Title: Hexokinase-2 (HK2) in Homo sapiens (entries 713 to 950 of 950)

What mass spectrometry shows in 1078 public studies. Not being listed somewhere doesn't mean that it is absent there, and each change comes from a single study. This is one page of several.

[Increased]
choroid plexus organoids grown from a human stem cell line; 1% O2 for 24 h then 24 h normoxia vs healthy normoxia: 2.4× (n=9)
differentiated epithelial cells of human colon organoids grown in vitro vs stem cells of human colon organoids grown in vitro; differentiated cells vs stem cells: 2× (n=3)
colorectal cancer patient-derived organoid cells expanded in culture; interferon gamma (600 ng/ml, 48 h) vs DMSO vehicle control: 1.5× (n=3)
human neocortex-derived neuroepithelial stem cell cultures; 30 days of differentiation vs undifferentiated stem cells: 2× (n=3)
human neocortex-derived neuroepithelial stem cell cultures; 60 days of differentiation vs undifferentiated stem cells: 2.8× (n=3)
human neocortex-derived neuroepithelial stem cell cultures; 90 days of differentiation vs undifferentiated stem cells: 3.5× (n=3)
human neocortex-derived neuroepithelial stem cell cultures; 120 days of differentiation vs undifferentiated stem cells: 3.1× (n=2)
adipocytes differentiated in culture from stromal vascular fraction cells of human subcutaneous adipose tissue; rosiglitazone vs solvent control: 17× (n=7)
normal human epidermal keratinocytes cultured from neonatal foreskin; Q-VD-OPh vs DMSO vehicle: 2.5× (n=3)
microdissected parenchymal regions of pancreas from pancreatic ductal adenocarcinoma patients; neoplastic parenchyma vs histologically healthy acinar parenchyma: 2.1× (n=9)
human gingival fibroblasts cultured in vitro; HSV-1 infection 36 h vs 0 h: 2.1× (n=3)
human gingival fibroblasts cultured in vitro; HSV-1 infection 48 h vs 0 h: 2.1× (n=3)
human gingival fibroblasts cultured in vitro; HSV-1 infection 72 h vs 0 h: 2.3× (n=3)
patient-derived GNS166 glioma stem cells cultured as adherent neural stem cell cultures; 5 µM FRB44 vs untreated: 1.5× (n=4)
patient-derived GNS166 glioma stem cells cultured as adherent neural stem cell cultures; 5 µM FRB56 vs untreated: 1.5× (n=4)
human HaCaT keratinocytes; high-irradiance red light vs dark control: quantified only in red light (n=4)
human HCT116 colorectal cancer cells; BRG1 knockout after 8 months vs early time point: 1.4× (n=2)
human HCT116 colorectal carcinoma cells; auranofin vs untreated control: 1.6× (n=3)
human HEK293 wild-type cells; hypoxia (1% O2, 1 week) vs normoxia (21% O2): 3.4× (n=3)
AIFM1 complex size-exclusion fractions (100-200 kDa) of lysates from human HEK293T cells; AIFM1 knockout vs wild type: quantified only in AIFM1 KO (n=4)
human HEK293T cells; MG132 vs DMSO in cysteine-free medium: 1.9× (n=4)
CD34-positive hematopoietic stem cells from mobilized peripheral blood of healthy donors, expanded in vitro; 14 days on 2D polystyrene vs day 0: 1.9× (n=4)
CD34-positive hematopoietic stem cells from mobilized peripheral blood of healthy donors, expanded in vitro; 14 days on 3D PDMS scaffolds vs day 0: 2× (n=4)
human HepG2 cells; DFX (iron chelator) treatment vs untreated: 1.6× (n=3)
human HFF-1 foreskin fibroblasts; HCMV infection (72 h) vs mock, in wild-type cells: 1.8× (n=4)
human HT-1080 cells; NCGC-6782 (1 µM, 24 h) vs DMSO: 1.6× (n=4)
human Huh7.5 hepatoma cells transduced with lentivirus; Zika virus infection vs mock, in empty-vector control cells: 2.2× (n=4)
human Huh7.5 hepatoma cells transduced with lentivirus; dengue virus 2 infection vs mock, in empty-vector control cells: 2.6× (n=5)
human HUVEC-CS endothelial cells cultured in SILAC medium; hypoxia (24 h) vs normoxia, both vehicle control: 3.4× (n=3)
ileal biopsies from patients with Crohn's disease; ulcer edge vs paired non-involved tissue: 2.3× (n=8)
proliferative early-passage human IMR90 lung fibroblasts; hydrogen peroxide (2 h, lysed 24 h later) vs untreated: 1.5× (n=3)
day-12 induced neurons derived from human H9 embryonic stem cells; ATG12 knockout vs wild type: 1.4× (n=3)
human induced pluripotent stem cells 201B7 vs human dermal fibroblasts HDF1388 in culture; iPSC 201B7 vs parental dermal fibroblasts: 2.3× (n=3)
laser-microdissected inner epidermis (excluding stratum corneum) of human skin biopsies; lesional vs non-lesional skin of psoriasis patients: 3× (n=8)
human iPSC-derived macrophages (KOLF2 line) differentiated in culture; LPS (24 h) vs unstimulated: 3.6× (n=3)
human Ff-I01 iPSCs differentiated into hepatocyte-like cells in 2D culture; day 17 of differentiation vs day 0 iPSCs: 1.7× (n=2)
human Ff-I01 iPSCs differentiated into hepatocyte-like cells in 2D culture; day 21 of differentiation vs day 0 iPSCs: 1.7× (n=3)
human JeKo-1 mantle cell lymphoma cells with CRISPR activation; CTL019 CAR-T cells (3 days) vs no CAR-T cells, non-targeting control: 1.8× (n=3)
human JMSU1 bladder cancer cells; erdafitinib-resistant vs parental: 1.7× (n=3)
immortalized human KM155C25 skeletal muscle satellite cells; differentiation day 4 (96 h) vs proliferating myoblasts (day -1): 1.5× (n=3)
membrane proteins from human lung adenocarcinoma cell lines; CL1-5 cell line vs CL1-0 cell line: 5.9× (n=3)
early-stage non-small cell lung cancer tumours; squamous cell carcinoma vs adenocarcinoma: 1.5× (n=32)
primary non-small cell lung tumours from patients; squamous cell carcinoma vs adenocarcinoma: 4× (n=24)
monocyte-derived myeloid cells from healthy human blood donors vs monocytes from healthy human blood donors; M1 macrophages vs monocytes: 2.5× (n=3)
IL-2 expanded human MAIT cells isolated from blood and cultured; stimulation (anti-CD3/CD28, IL-12, IL-18, 18 h) vs IL-2 only: 1.8× (n=4)
human MCF-7 breast cancer cells; FGF2 (24 h) vs control: 3× (n=3)
human MCF-7 breast cancer cells; FGF4 (24 h) vs control: 3× (n=3)
human MCF-7 breast cancer cells FACS-sorted from 3D spheroids; co-culture with neural progenitor cells vs spheroids alone: 1.4× (n=4)
human MDA-MB-231 breast cancer cells; palbociclib (7 days) vs DMSO, serum-free medium for the last 24 h: 1.3× (n=3)
human MDA-MB-231 breast cancer cells; Melbourne Medium vs conventional DMEM, both in 2D culture: 2.6× (n=4)
human MDA-MB-231 breast cancer cells vs human MCF-10A breast epithelial cells; MDA-MB-231 triple-negative breast cancer cells vs non-tumorigenic MCF-10A cells: 1.6× (n=9)
human MDA-MB-435 cells; CPYPP (10 µM, 24 h) vs untreated: 1.5× (n=2)
in vitro polarized macrophages derived from blood monocytes of healthy donors; M1 polarization (LPS + IFN-gamma) vs M2 polarization (IL-4 + IL-13): 3.7× (n=3)
human monocyte-derived macrophages; metformin vs no metformin, both with IFN-gamma: 2.6× (n=8)
monocyte-derived myeloid cells from healthy human blood donors; CAF-induced MDSC vs immature dendritic cells: 1.8× (n=3)
primary human nasal epithelial cells differentiated at air-liquid interface; SARS-CoV-2 infection (72 h) vs mock infection: 1.7× (n=6)
human NB1 neuroblastoma cells; ALKAL2 (24 h) vs untreated: 1.5× (n=2)
human NCI-H1944 lung adenocarcinoma cells; IFN-γ (24 h) vs no IFN-γ, both with negative control siRNA: 1.4× (n=3)
human NCI-H1944 lung adenocarcinoma cells; IFN-γ (48 h) vs no IFN-γ, both with negative control siRNA: 1.6× (n=3)
human NCI-H1944 lung adenocarcinoma cells; IFN-γ (24 h) vs no IFN-γ, both with PTP4A1 siRNA: 1.4× (n=3)
human NCI-H1944 lung adenocarcinoma cells; IFN-γ (48 h) vs no IFN-γ, both with PTP4A1 siRNA: 1.6× (n=3)
human OMM2.5 uveal melanoma cells expressing Cas9 with a doxycycline-inducible CDS2 sgRNA; doxycycline-induced CDS2 knockout vs DMSO vehicle: 1.6× (n=3)
human pancreatic ductal adenocarcinoma cells; JWJ-01-306 (5 days) vs DMSO: 1.9× (n=3)
human PaTu-8902 pancreatic cancer cells; 5 uM brequinar (7 days) vs DMSO: 1.4× (n=3)
human PC3 prostate cancer cells vs human RWPE-1 benign prostate epithelial cells; PC3 prostate cancer cells vs benign RWPE-1 cells, both in MEM: 2.8× (n=3)
laser-microdissected cells from formalin-fixed prostate tissue of a patient with signet ring cell carcinoma; signet ring carcinoma cells vs non-cancerous epithelial cells: 6.1× (n=3)
primary proximal tubular epithelial cells cultured from human kidney; hypoxia (1% O2, 24 h) vs normoxia (20% O2, 24 h): 1.4× (n=3)
human induced pluripotent stem cell-derived retinal pigment epithelium monolayers; 12 h after enzymatic dissociation vs undissociated monolayer: 1.5× (n=3)
human RPE1 cells arrested in G1 with palbociclib; palbociclib 6 days vs 2 days: 1.4× (n=3)
human RPE1 cells arrested in G1 with palbociclib; palbociclib alone (enlarged) vs palbociclib plus Torin1 for 6 days: 2.3× (n=3)
human RPE1 cells arrested in G1 with palbociclib; enlarged cells vs contact-inhibited cells, both in palbociclib for 6 days: 1.6× (n=3)
human SK-HEP-1 hepatocellular carcinoma cells; 3D culture vs 2D culture: 1.6× (n=4)
full-thickness skin biopsies from leg wounds of healthy older adults; 2 days after wounding vs 1 day after wounding: 1.9× (n=14)
full-thickness skin biopsies from leg wounds of healthy older adults; 7 days after wounding vs 1 day after wounding: 1.5× (n=14)
human SK-N-SH neuroblastoma cells; West Nile virus infection vs mock: 1.9× (n=3)
patient-derived SU-DIPGXIII diffuse midline glioma cells; FB23-2 (8 µM, 24 h) vs DMSO: 5.3× (n=3)
human SW1222 colorectal cancer cells; hypoxia vs normoxia, both at pH 7.4: 2.2× (n=3)
human SW1222 colorectal cancer cells; hypoxia vs normoxia, both at pH 6.4: 2.4× (n=3)
in vitro stimulated primary human T cells; chronic vs acute stimulation at day 8: 5.4× (n=3)
PMA-differentiated human THP-1 macrophages vs human THP-1 cells; PMA-differentiated M0 macrophages vs undifferentiated THP-1 monocytes: 3.4× (n=3)
human U-2 OS osteosarcoma cells; CPSF6 knockdown vs non-silencing control, both at 37 °C: 1.8× (n=4)
human U-2 OS osteosarcoma cells; CPSF6 knockdown vs non-silencing control, both at 32 °C: 1.7× (n=4)
human U-2 OS osteosarcoma cells; CPSF6 knockdown vs non-silencing control, both at 39 °C: 2.4× (n=4)
human VCaP prostate cancer cells after 2 days in hormone-deprived medium; 1 nM R1881 for 14 h vs DMSO: 2.5× (n=3)
human VCaP prostate cancer cells after 2 days in hormone-deprived medium; 1 nM R1881 for 28 h vs DMSO: 2.3× (n=3)
human WaGa Merkel cell carcinoma cells; BRD4770 (2 days) vs untreated, in TA-knockdown cells: 2.8× (n=3)
human WI-38 fibroblast cells; aging vs control: 1.4×

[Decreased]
human 22Rv1 prostate cancer cells; long-term zinc treatment vs untreated: 4.3× (n=3)
human 22Rv1 prostate cancer cells expressing CRISPRi; PTGES3 CRISPRi knockdown vs control sgRNA: 5.5× (n=3)
human A375 melanoma cells; CR-1-31-B (10 nM, 36 h) vs DMSO: 1.5× (n=4)
human A431 epidermoid carcinoma cells; gefitinib (48 h) vs untreated, both with control siRNA: 1.5× (n=3)
human A673 Ewing sarcoma cells; 3D culture vs 2D adherent culture, control shGFP cells: 1.5× (n=3)
differentiated polarized monolayers of human ARPE-19 cells; LPS (24 h) vs untreated: 1.4× (n=3)
human ASC/TERT1 adipose-derived mesenchymal stem cells carrying a control shRNA vector; osteogenic induction for 14 days vs growth medium (day 0), control shRNA cells: 2.6× (n=3)
chronically stimulated human primary CD8+ T cells expanded in culture; TWS119 (7 µmol/L) vs DMSO: 1.6× (n=3)
human cerebral organoids derived from stem cells; day 25 vs day 0 of differentiation: 1.5× (n=4)
human cerebral organoids derived from stem cells; day 43 vs day 0 of differentiation: 1.4× (n=4)
human cerebral organoids derived from stem cells; day 70 vs day 0 of differentiation: 1.9× (n=4)
human cerebral organoids derived from stem cells; day 120 vs day 0 of differentiation: 2.2× (n=4)
extracellular vesicles isolated from the interstitium of human colon tissue; colon tumour vs non-tumour mucosa: 1.4× (n=10)
colon tissue of patients with metastatic colorectal cancer; primary colorectal carcinoma vs normal adjacent mucosa: 2.4× (n=4)
10-week cortical organoids differentiated from human induced pluripotent stem cells vs human induced pluripotent stem cells (UCLiOO017-A-1 line); cortical organoids (IDMA medium) vs undifferentiated iPSCs: 3.1× (n=3)
10-week cortical organoids differentiated from human induced pluripotent stem cells vs human induced pluripotent stem cells (UCLiOO017-A-1 line); cortical organoids (BrainPhys medium) vs undifferentiated iPSCs: 3.8× (n=3)
stably transduced human cultured cells; PIM3 overexpression vs empty vector control: 2.2× (n=3)
human neural stem cells differentiated in culture for 14 days vs human neural stem cells in culture; 14 days of differentiation (PBS) vs undifferentiated: 2.4× (n=3)
embryoid bodies differentiated from human HS980 embryonic stem cells vs human HS980 embryonic stem cells; embryoid body differentiation vs undifferentiated stem cells: 1.4× (n=3)
FACS-sorted erythroid cells from in vitro differentiation of human CD34+ hematopoietic stem and progenitor cells; late basophilic stage vs proerythroblast/early basophilic stage: 1.8× (n=4)
human GSC456 glioblastoma stem cells; YRDC knockdown vs control knockdown, both in high threonine medium: 1.4× (n=4)
human HAP1 cells; NAA35 knockout vs wild type: 2.5× (n=4)
human HEK293T cells; chronic heat stress 39 °C for 4 days vs 37 °C, wild type: 1.7× (n=3)
human HEK293T cells; chronic heat stress 39 °C for 4 days vs 37 °C, Hsp90α knockout: 2.5× (n=3)
human HEK293T cells; chronic heat stress 39 °C for 4 days vs 37 °C, Hsp90β knockout: 2.9× (n=3)
human hematopoietic stem cells cultured ex vivo; day 11 vs day 7 of culture: 11× (n=4)
human induced pluripotent stem cells undergoing hepatogenic differentiation; day 12 of HC3X differentiation vs day 0 undifferentiated: 1.8× (n=4)
human induced pluripotent stem cells undergoing hepatogenic differentiation; day 20 of HC3X differentiation vs day 0 undifferentiated: 4.3× (n=4)
immature hepatocytes (day 16 of differentiation) derived from human embryonic stem cells; HNF4A DNA-binding domain deletion vs wild type, at day 16: 4.1× (n=4)
human imBMEP-A immortalized bone marrow erythroid progenitor cells; day 7 vs day 0 of differentiation: 4.8× (n=8)
induced hepatocytes differentiated from human iPSCs in culture vs human induced pluripotent stem cells; induced hepatocytes vs iPSCs, both control: 2.3× (n=5)
human hiPSC-derived Ngn2-induced neurons vs human hiPSCs; Ngn2-induced neurons (18 days) vs hiPSCs: 15× (n=2)
H9 human embryonic stem cells differentiating into induced neurons by NGN2 induction; day 2 vs day 0 of neuronal differentiation: 1.6× (n=2)
H9 human embryonic stem cells differentiating into induced neurons by NGN2 induction; day 4 vs day 0 of neuronal differentiation: 3.1× (n=2)
H9 human embryonic stem cells differentiating into induced neurons by NGN2 induction; day 6 vs day 0 of neuronal differentiation: 4.1× (n=2)
H9 human embryonic stem cells differentiating into induced neurons by NGN2 induction; day 8 vs day 0 of neuronal differentiation: 3.3× (n=2); this study has 2 more such comparisons
human iPSC-derived NGN2-induced glial-free excitatory neurons (igNeurons) differentiated from iPSCs; 9 days of differentiation vs undifferentiated iPSCs: 9.1× (n=3)
human iPSC-derived cells carrying doxycycline-inducible NGN2, cultured feeder-free; day 7 of neuronal induction vs undifferentiated iPSCs: 5.6× (n=3)
human iPSC-derived cells carrying doxycycline-inducible NGN2, cultured feeder-free; day 14 of neuronal induction vs undifferentiated iPSCs: 4.2× (n=3)
human iPSC-derived endothelial cells vs human induced pluripotent stem cells; iPSC-derived endothelial cells (day 21) vs undifferentiated iPSCs: 3.7× (n=3)
human induced pluripotent stem cells differentiated into keratinocytes in culture; day 17 of differentiation vs day 0: 3.9× (n=5)
human KOLF2.1J iPSCs differentiated into neurons in culture; day 3 of neuronal differentiation vs undifferentiated iPSCs: 2.2× (n=5)
human KOLF2.1J iPSCs differentiated into neurons in culture; day 7 of neuronal differentiation vs undifferentiated iPSCs: 7.3× (n=5)
human KOLF2.1J iPSCs differentiated into neurons in culture; day 10 of neuronal differentiation vs undifferentiated iPSCs: 14× (n=5)
human KOLF2.1J iPSCs differentiated into neurons in culture; day 14 of neuronal differentiation vs undifferentiated iPSCs: 16× (n=5); this study has 2 more such comparisons
human NGN3-inducible iPSC-derived neurons (NGN3m line) differentiated in culture; day 3 vs day 0 of doxycycline-induced NGN3 differentiation: 1.9× (n=3)
human NGN3-inducible iPSC-derived neurons (NGN3m line) differentiated in culture; day 5 vs day 0 of doxycycline-induced NGN3 differentiation: 2.4× (n=3)
human Ff-I01 iPSCs differentiated into hepatocyte-like cells in 2D culture; day 7 of differentiation vs day 0 iPSCs: 1.3× (n=3)
human Ff-I01 iPSCs differentiated into hepatocyte-like cells in 2D culture; day 11 of differentiation vs day 0 iPSCs: 2× (n=3)
human Ff-I01 iPSCs differentiated into hepatocyte-like cells in 2D culture; day 13 of differentiation vs day 0 iPSCs: 2.5× (n=3)
human K562 cells with SNORD127 gene inactivated; PMA vs untreated, in SNORD127-inactivated cells: 2× (n=3)
human K562 cells with SNORD91A gene inactivated; PMA vs untreated, in SNORD91A-inactivated cells: 1.9× (n=4)
human K562 chronic myeloid leukemia cells and their imatinib-resistant derivative ImR; imatinib vs untreated in K562: 1.4× (n=4)
human K562 cells stably transduced with a lentiviral vector; LIN28A overexpression vs empty vector: 1.4× (n=3)
human LNCaP prostate cancer cells grown as 3D organoids in matrix; apalutamide-resistant vs parental: quantified only in Parental 3D (n=4)
human LNCaP cells; compound T (48 h) vs DMSO: 3.2× (n=3)
human macrophages cultured on type I collagen; M2a vs M1 polarization, both in 2D culture: 3.6× (n=2)
human MCF10A cells; TGF-β1 (10 days) vs untreated: 1.4× (n=2)
human MCF-7 breast cancer cells; human plasma-like medium vs conventional DMEM, both in 2D culture: 3.3× (n=4)
human MDA-MB-231 breast cancer cells; wild-type CXCR4 overexpression vs control: 1.8× (n=3)
human MHH-ES-1 Ewing sarcoma cells with doxycycline-inducible EWSR1-FLI1 shRNA; doxycycline-induced EWSR1-FLI1 knockdown vs untreated: 1.8× (n=3)
human MIA PaCa-2 pancreatic cancer cells; hydroxychloroquine vs water control: 1.9× (n=3)
human MM.1S multiple myeloma cells; YKL-06-102 (24 h) vs DMSO: 1.5× (n=2)
human MM1.S multiple myeloma cells; dexamethasone vs solvent control: 1.6× (n=4)
human MM1.S multiple myeloma cells; dexamethasone plus spironolactone 10 µM vs solvent control: 2.3× (n=4)
extracellular vesicles secreted by human MOLM-14 acute myeloid leukemia cells; 100 nM crenolanib vs DMSO control: 1.7× (n=3)
extracellular vesicles secreted by human MOLM-14 acute myeloid leukemia cells; 10 nM crenolanib plus 50 nM HPI-1 vs DMSO control: 1.6× (n=3)
human NB1 neuroblastoma cells; ALKAL2 with lorlatinib vs ALKAL2 alone, 24 h: 1.8× (n=2)
3D neural stem cell spheroids derived from human SBAD2 iPSCs by neural induction vs human SBAD2 induced pluripotent stem cells; day 21 neural stem cells vs day 0 iPSCs: 2.1× (n=5)
human OCI-Ly8 diffuse large B cell lymphoma cells; DOT1L inhibitor plus EZH2 inhibitor vs DMSO: 1.6× (n=4)
human high-grade serous ovarian cancer cells; MEK inhibitor (72 h) vs DMSO: 2.2× (n=3)
human PANC-1 pancreatic cancer cells; RMC-7977 (168 h) vs DMSO: 2.5× (n=3)
human PC3 cells; compound T (48 h) vs DMSO: 3.5× (n=3)
bioprinted 3D vascularized placenta barrier tissue models made from primary human trophoblasts and stroma cells; late-stage vs early-stage model: 1.6× (n=3)
human ReNcell neural stem cells differentiated into neurons; day 3 vs day 0 of neuronal induction, 2D culture: 2.8× (n=2)
human ReNcell neural stem cells differentiated into neurons; day 8 vs day 0 of neuronal induction, 2D culture: 3.8× (n=2)
human ReNcell neural stem cells differentiated into neurons; day 18 vs day 0 of neuronal induction, 2D culture: 3.6× (n=2)
human ReNcell neural stem cells differentiated into neurons; day 3 vs day 0 of neuronal induction, 3D culture: 1.8× (n=2); this study has 2 more such comparisons
human SEM B-cell acute lymphoblastic leukemia cells carrying an auxin-inducible degron on CTCF; CTCF degradation by IAA (48 h) vs untreated: 1.3× (n=3)
in vitro differentiated human SGBS adipocytes; 10 µM TBBPA vs DMSO (4 days): 3× (n=4)
in vitro differentiated human SGBS adipocytes; 10 µM TCBPA vs DMSO (4 days): 2.4× (n=4)
in vitro differentiated human SGBS adipocytes; 10 µM TBBPA vs DMSO (8 days): 4.8× (n=4)
in vitro differentiated human SGBS adipocytes; 10 µM TBBPS vs DMSO (8 days): 1.6× (n=4)
in vitro differentiated human SGBS adipocytes; 10 µM TCBPA vs DMSO (8 days): 4.2× (n=4)
human SH-SY5Y neuroblastoma cells; differentiated vs undifferentiated, wild type: 4.1× (n=3)
human SH-SY5Y neuroblastoma cells; retinoic acid then retinoic acid plus TPA in 10% FBS for 6 days vs undifferentiated: 2.5× (n=3)
human SH-SY5Y neuroblastoma cells; retinoic acid then retinoic acid plus TPA in 3% FBS for 6 days vs undifferentiated: 2.3× (n=3)
human SH-SY5Y neuroblastoma cells; differentiation for 10 days vs undifferentiated, wild type: 2.7× (n=3)
human SK-N-BE2 neuroblastoma cells; VZV infection (22 h) vs uninfected: 1.6× (n=4)
sonicate fluid from arthroplasty components removed at revision surgery from people; periprosthetic joint infection vs non-infectious arthroplasty failure: 2.2× (n=24)
human SUM159 breast cancer cells; MZ1-resistant vs parental: 2.3× (n=4)
syncytiotrophoblasts differentiated in culture from human trophoblast stem cells; BAP1 overexpression vs control, after syncytiotrophoblast differentiation: 1.7× (n=3)
human U251 glioblastoma cells under continuous temozolomide treatment; temozolomide for 3 days vs untreated: 1.5× (n=5)
human U251 glioblastoma cells under continuous temozolomide treatment; temozolomide for 6 days vs untreated: 2× (n=5)
chromatin fraction of human U2OS cells; H2O2 (20 min) vs untreated: 1.6× (n=4)
human WaGa Merkel cell carcinoma cells; TA shRNA knockdown vs no knockdown, both with doxycycline for 9 days: 2.2× (n=3)
human WERI-RB1 retinoblastoma cells; etoposide-resistant WERI-ETOR vs parental WERI-RB1: 3.8× (n=5)

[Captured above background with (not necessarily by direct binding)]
anti-FLAG pull-downs from human 293GP cells; FLAG-RSK3 pull-down vs empty FLAG vector pull-down: quantified only in FLAG-RSK3 (n=3)
anti-FLAG pull-downs from human cells expressing FLAG-tagged constructs; RP11-433J24.5 microprotein pull-down vs FLAG control: 3.6× (n=3)
streptavidin pull-downs of biotinylated proteins from human HCT116 cells expressing endogenous miniTurbo fusions; TOM20-miniTurbo BioID vs CPT1A-miniTurbo BioID control: 2.3× (n=2)
anti-FLAG pull-downs from human Flp-In T-REx HEK293 cells inducibly expressing V5-FLAG-tagged GCase or empty vector; E326K GCase pull-down vs empty vector control: 3.5× (n=2)
APEX2 proximity-labelling streptavidin pull-downs from human HEK293 Flp-In T-REx cells; APEX2-ULK1 vs APEX2 alone, both with non-targeting siRNA: 4.4× (n=3)
APEX2 proximity-labelling streptavidin pull-downs from human HEK293 Flp-In T-REx cells; APEX2-ULK1 vs APEX2 alone, both with FIP200 siRNA: 2.4× (n=3)
anti-FLAG pull-downs of mitochondria from human HEK293 Flp-In T-REx cells; FLAG-TOM20 pull-down vs control pull-down: 5.1× (n=4)
human HEK293T cells, nucleus proximity-labeling samples; BmTyr with Cu labeling vs untransfected: 3.4× (n=3)
antibody-guided proximity-labeling pull-downs from human HEK293T cells; anti-SSBP1 antibody vs control IgG: 6.2× (n=3)
antibody-guided proximity-labeling pull-downs from human HEK293T cells; anti-TOMM20 antibody vs control IgG: 12× (n=3)
anti-GFP pull-downs from human HEK293T cells transiently expressing split-Venus fragments; FAM134C homodimer pull-down vs Venus fragments alone: 3.4× (n=3)
pull-downs of SFB-tagged proteins from human HEK293T cells; SFB-FAM134B pull-down vs SFB-empty pull-down, both with non-targeting siRNA: 3× (n=3)
anti-FLAG pull-downs from mitochondria of human HEK293T cells; TOMM22-FLAG pull-down vs empty vector pull-down, both after tBu-PhoX crosslinking: quantified only in TOMM22-FLAG crosslinked (n=5)
anti-FLAG pull-downs from human Huh7 cells; ATG7(2) pull-down vs empty vector pull-down: quantified only in ATG7(2) bait (n=3)
anti-FLAG pull-downs from human MDA-MB-231 cells; Flag-UBL3 pull-down vs Flag empty vector: 7.3× (n=3)
anti-FLAG pull-downs from human MDA-MB-231 cells; Flag-UBL3 pull-down vs Flag-UBL3 C113/114A mutant pull-down: 13× (n=3)
anti-ITM2B immunoprecipitates from post-mortem human retina; mouse anti-ITM2B pull-down vs mouse IgG control: 5.3× (n=3, technical repeats)
streptavidin-enriched proteins from human SJSA-1 cells photo-crosslinked with clickable probes; probe 2 vs Navtemadlin alone without probe: quantified only in Probe 2 (n=4)
biotin-azide Neutravidin pull-downs of photo-crosslinked probe-labelled proteins from human SJSA-1 cells; OP-1 probe (10 µM) vs null probe (20 µM): quantified only in OP-1 probe (n=4)
streptavidin-type (NeutrAvidin) enrichment of probe-labelled proteins from human SJSA-1 cells; OB-b3 probe vs parent compound OB-b alone: quantified only in probe (n=4)
biotin-neutravidin enrichments of photo-crosslinked, clicked proteins from human SJSA-1 osteosarcoma cells; probe PP-2 vs parent compound without probe: quantified only in probe (n=4)
anti-FLAG pull-downs from human SW620 colon cancer cells; Flag-Tet2CD pull-down vs empty vector pull-down: quantified only in SW620 Tet2CD (n=3, technical repeats)
anti-GFP nanobody pull-downs from nuclear extracts of human U2OS cells; YFP-PML pull-down vs wild-type control pull-down, both untreated: 2.1× (n=4)
APEX2 proximity-labelling streptavidin pull-downs from human U2OS Flp-In T-REx cells expressing mitochondria-anchored FRB-FIS1; APEX2-ULK1 wild type vs APEX2 alone, both tethered to mitochondria: 4.4× (n=3)
APEX2 proximity-labelling streptavidin pull-downs from human U2OS Flp-In T-REx cells expressing mitochondria-anchored FRB-FIS1; APEX2-ULK1-K46I vs APEX2 alone, both tethered to mitochondria: 3.9× (n=3)

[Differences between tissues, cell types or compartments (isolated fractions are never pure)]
Homo sapiens; embryonal carcinoma cells vs foreskin fibroblasts: 5.2× higher (n=3)
Homo sapiens; primary adipocytes vs stromal vascular fraction: 5.6× higher (n=7)
archival FFPE triple-negative breast cancer tissue, laser-microdissected cellular neighborhoods; immune-enriched vs tumor-enriched cellular neighborhood: 2.4× higher (n=4)
Homo sapiens cultured cells; nucleus vs cytoplasm in mock-infected cells: 2.4× lower (n=4)
conditioned medium of human DiFi colorectal cancer cells; supermeres vs extracellular vesicle pellet, 3D culture: 10× lower (n=3)
Homo sapiens; embryonic stem cells vs foreskin fibroblasts: 13× higher (n=3)
laser-microdissected epithelial cells from human fallopian tube lesions and high-grade serous carcinoma; FOXJ1-positive vs FOXJ1-negative epithelium: 1.7× lower (n=25)
Homo sapiens; HCT116 vs HCT15 cells, both with BSA vehicle: 2.3× lower (n=6)
human HEK293T cells expressing cleavable epitope-tagged REEP5; microsomes vs cell lysate: 1.5× lower (n=3)
human HEK293T cells expressing cleavable epitope-tagged SEC61b; microsomes vs cell lysate: 1.9× lower (n=3)
Homo sapiens; hepatic stellate cells vs hepatocytes: quantified only in Stellate cells (n=3)
Homo sapiens; HepG2 cells vs PH5CH hepatocytes: 1.9× higher (n=3)
Homo sapiens; Huh-7 Lunet hepatoma cells vs HEK293 cells: 1.9× lower (n=4)
Homo sapiens; HUVECs vs iPSCs: 6.9× lower (n=3)
Homo sapiens; hiPS cells vs HEK293 cells, both carrying inducible KRAB-dCas9: 2.4× higher (n=3)
extracellular vesicles from conditioned medium of human Jurkat cells; 30,000 g pellet vs 10,000 g pellet: 2.4× lower (n=3)
extracellular vesicles from conditioned medium of human Jurkat cells; 100,000 g pellet vs 10,000 g pellet: 3.2× lower (n=3)
human neural stem cells; nucleus vs whole cell input: 2.3× lower (n=4)
human neural stem cells; nucleus vs cytosol: 2.5× lower (n=4)
Homo sapiens; hSYN1::dTomato+ neurons vs SOX2::EGFP+ progenitors at day 60: 1.6× lower (n=3)
Homo sapiens; ductal organoids vs exocrine tissue: 7.6× higher (n=2)
Homo sapiens; stroma vs tumor epithelium: 5.2× lower (n=15)
Homo sapiens; PC3 vs 22RV1 cells, both vehicle controls in full medium: 3.7× higher (n=2)
Homo sapiens; RKO cells vs iPSCs: 1.3× higher (n=3)
Homo sapiens trophectoderm stem cells; extracellular vesicles vs whole cell lysate: 1.8× lower (n=6)
Homo sapiens; whole adipose tissue vs stromal vascular fraction: 2.8× higher (n=7)

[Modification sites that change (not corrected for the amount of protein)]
K418 acetylation (P52789): human HAP1 cells; HDAC3 knockout with catalytically inactive HDAC3 vs wild type: 1.5× lower (n=3)
K488 acetylation (P52789): human HAP1 cells; HDAC3 knockout with catalytically inactive HDAC3 vs wild type: 1.5× lower (n=3)
K866 acetylation (P52789): human HAP1 cells; HDAC3 knockout with catalytically inactive HDAC3 vs wild type: 1.3× lower (n=3)